== BT_3936, prephenate dehydratase (EC 4.2.1.51), Bacteroides thetaiotaomicron ==

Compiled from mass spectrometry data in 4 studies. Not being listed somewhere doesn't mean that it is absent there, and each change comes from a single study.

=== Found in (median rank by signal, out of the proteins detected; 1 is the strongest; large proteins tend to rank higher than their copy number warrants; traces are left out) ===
cultured cells — rank 930 of 1900 (4 studies, 360 to 1500)
cultured cells (Bacteroides thetaiotaomicron with Agathobacter rectalis) — rank 1200 of 2000 (1 study)

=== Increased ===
whole cells of Bacteroides thetaiotaomicron VPI-5482 | BT1221 (G6PDH) deletion vs wild type | 1.6-fold (n=6)

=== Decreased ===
Bacteroides thetaiotaomicron VPI-5482 cultures in minimal medium | egg-white protein vs glucose as sole carbon source | 1.9-fold (n=3)
Bacteroides thetaiotaomicron VPI-5482 cultures in minimal medium | mucin vs glucose as sole carbon source | 2.7-fold (n=3)
Bacteroides thetaiotaomicron VPI-5482 cultures in minimal medium | soy protein vs glucose as sole carbon source | 2.6-fold (n=3)